Staphylococcus aureus Uncharacterized lipoprotein SAUSA300_0413 (SAUSA300_0413) [Q2FJK2]

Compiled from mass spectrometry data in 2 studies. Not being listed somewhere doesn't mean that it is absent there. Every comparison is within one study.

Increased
- 16 h vs 3 h of growth — cells of Staphylococcus aureus USA300 LAC grown in TSB — 1.6x (n=4)
- growth in milk vs growth on BHI — Staphylococcus aureus JE2 (MRSA) cultures grown on agar — quantified only in Milk (n=5)
- growth in milk vs growth on bovine serum — Staphylococcus aureus JE2 (MRSA) cultures grown on agar — 5.9x (n=5)